## PA5008 – Heptose kinase in Pseudomonas aeruginosa

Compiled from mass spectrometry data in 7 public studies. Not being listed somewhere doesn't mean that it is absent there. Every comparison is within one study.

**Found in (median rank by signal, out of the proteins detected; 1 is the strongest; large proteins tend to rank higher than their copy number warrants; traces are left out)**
  cultured cells (Pseudomonas aeruginosa with Pseudomonas phage phiKZ)  #1300 of 3300 (1 study)
  cultured cells  #1800 of 3800 (5 studies, 1300 to 2300)
  cultured cells (Pseudomonas aeruginosa with Pseudomonas phage WCHPA-P1)  #1900 of 3400 (1 study)

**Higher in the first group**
  hydrogen peroxide (2 h) vs untreated 2 h control [Pseudomonas aeruginosa clinical isolate LESB58 grown in cation-adjusted Mueller-Hinton broth]: 2.6x (n=4)
  carbenicillin (4 h) vs untreated 4 h control [Pseudomonas aeruginosa clinical isolate LESB58 grown in cation-adjusted Mueller-Hinton broth]: 3.1x (n=4)

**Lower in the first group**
  oxaborole-resistant mutant 10 vs wild type [Pseudomonas aeruginosa cultured in LB medium to early stationary phase]: 1.5x (n=4)